# Arabidopsis thaliana At2g41040 – Uncharacterized methyltransferase At2g41040, chloroplastic

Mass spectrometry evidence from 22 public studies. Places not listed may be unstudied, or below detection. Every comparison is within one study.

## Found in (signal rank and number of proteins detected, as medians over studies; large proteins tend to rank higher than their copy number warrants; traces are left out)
  seed  rank 2400 of 7800 (1 study)
  shoot  rank 2000 of 5200 (4 studies, 1100 to 2400)
  leaf  rank 1900 of 3100 (2 studies, 1400 to 2400)
  seedling  rank 2300 of 4100 (8 studies, middle half 2000 to 2700)
  mature pollen  rank 2600 of 3700 (1 study)
  root  rank 3800 of 7600 (3 studies, 3600 to 5200)
  whole plant  rank 4700 of 7500 (2 studies, 2500 to 6900)

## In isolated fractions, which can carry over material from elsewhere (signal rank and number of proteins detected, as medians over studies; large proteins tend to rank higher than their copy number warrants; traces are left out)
  shoot, thylakoids  rank 450 of 2600 (1 study)
  leaf, thylakoid membranes  rank 590 of 2000 (1 study)
  seed, polysomes  rank 960 of 5300 (1 study)

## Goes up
  light-grown vs dark-grown — Arabidopsis thaliana cell suspension cultures — 2.2× (n=4)

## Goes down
  10 mM KNO3 vs 1 mM KNO3, in Col-0 wild type — roots of 11-day-old Arabidopsis thaliana seedlings — 2.4× (n=4)
  10 mM KNO3 vs 1 mM KNO3, in anac mutant — roots of 11-day-old Arabidopsis thaliana seedlings — 1.9× (n=3)
  proUBQ10::sfGFP-MfnG (OMY-producing) vs wild type — shoots of 14-day-old Arabidopsis thaliana seedlings grown on MS Gelzan plates — 1.6× (n=3)